## CCL26, C-C motif chemokine 26 in Homo sapiens

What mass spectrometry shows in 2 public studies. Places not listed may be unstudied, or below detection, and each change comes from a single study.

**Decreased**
H9 human embryonic stem cells differentiating into induced neurons by NGN2 induction | day 2 vs day 0 of neuronal differentiation | 3.7× (n=2)
H9 human embryonic stem cells differentiating into induced neurons by NGN2 induction | day 4 vs day 0 of neuronal differentiation | 11× (n=2)
H9 human embryonic stem cells differentiating into induced neurons by NGN2 induction | day 6 vs day 0 of neuronal differentiation | 16× (n=2)
human SW1222 colorectal cancer cells | hypoxia vs normoxia, both at pH 7.4 | 3× (n=3)